Title: Gm15128 (Predicted gene 15128), Mus musculus [A2ADW8]

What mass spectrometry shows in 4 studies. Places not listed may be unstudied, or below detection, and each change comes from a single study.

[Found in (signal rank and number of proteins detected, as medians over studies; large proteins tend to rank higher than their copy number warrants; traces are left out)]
cancer-associated fibroblasts — no. 1600 of 5500 (1 study)
NSC-34 cells — no. 3100 of 6300 (1 study)
pancreatic cancer cells — no. 4300 of 7100 (1 study)

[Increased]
Ndufs4 knockout vs non-targeting control — allograft tumors of mouse melanoma cells grown in C57BL/6 mice — 1.9-fold (n=4)